DNA repair protein recA homolog 3, mitochondrial (At2g19490), Arabidopsis thaliana [Q9ZUP2]

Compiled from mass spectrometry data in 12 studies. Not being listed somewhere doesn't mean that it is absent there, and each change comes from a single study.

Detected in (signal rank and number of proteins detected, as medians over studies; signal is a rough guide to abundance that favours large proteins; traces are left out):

* mature pollen | rank 1600 of 3700 (1 study)
* root | rank 4000 of 7600 (3 studies, 3500 to 4500)
* cell suspension culture | rank 3300 of 4800 (1 study)
* seed | rank 4800 of 7800 (1 study)
* whole plant | rank 5700 of 8500 (2 studies, 4400 to 6900)

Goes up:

* ciaf1-1 mutant vs wild type Col-0 — leaves of mature rosette of Arabidopsis thaliana — 1.6-fold (n=2)
* lon1-1 mutant vs wild type Col-0 — 8-day-old dark-grown seedlings of Arabidopsis thaliana — 1.7-fold (n=3)

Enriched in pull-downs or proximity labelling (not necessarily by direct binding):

* mtIF3-HA pull-down vs wild-type control pull-down — anti-HA pull-downs from mitochondria purified from Arabidopsis thaliana — quantified only in mtIF3-HA (n=2)

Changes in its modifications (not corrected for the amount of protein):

* S396 phosphorylation (Q9ZUP2): phosphate vs phosphite — Arabidopsis thaliana suspension cell cultures — 3.9-fold lower (n=3)
* T392 phosphorylation (Q9ZUP2): phosphate vs phosphite — Arabidopsis thaliana suspension cell cultures — 2.8-fold lower (n=3)